Large ribosomal subunit protein eL21 (RPL21), Bos taurus

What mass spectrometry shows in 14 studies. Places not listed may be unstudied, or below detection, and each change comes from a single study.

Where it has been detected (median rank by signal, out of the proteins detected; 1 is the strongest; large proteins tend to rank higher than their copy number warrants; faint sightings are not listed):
  myoblasts  no. 120 of 4800 (1 study)
  submandibular gland  no. 290 of 3100 (1 study)
  anterior pituitary  no. 480 of 3800 (1 study)
  cumulus cells  no. 560 of 2100 (1 study)
  blastocyst  no. 570 of 2200 (2 studies, 390 to 750)
  granulosa cells  no. 940 of 4100 (1 study)
  rumen epithelium  no. 1200 of 3000 (1 study)
  corpus luteum  no. 960 of 1700 (1 study)
  kidney  no. 1900 of 5200 (1 study)
  testis  no. 2300 of 4400 (1 study)
  arcuate nucleus  no. 2300 of 4300 (1 study)

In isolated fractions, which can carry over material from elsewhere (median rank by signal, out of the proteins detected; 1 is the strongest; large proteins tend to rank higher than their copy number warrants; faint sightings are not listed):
  heart, mitochondria  no. 900 of 3500 (1 study)

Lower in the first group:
  estrous cycle day 8-12 vs day 5-7 [corpus luteum of German Fleckvieh dairy cows]: 2.1× (n=8)
  conventional differentiation medium vs undifferentiated myoblasts in myoblast medium [primary bovine myoblast lines derived from skeletal muscle and expanded in culture]: 1.8× (n=2)

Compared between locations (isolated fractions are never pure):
  outer cortex region 1 vs outer cortex region 2 [insoluble fraction of lens cortex fiber cells from bovine lenses]: 4.4× higher (n=4)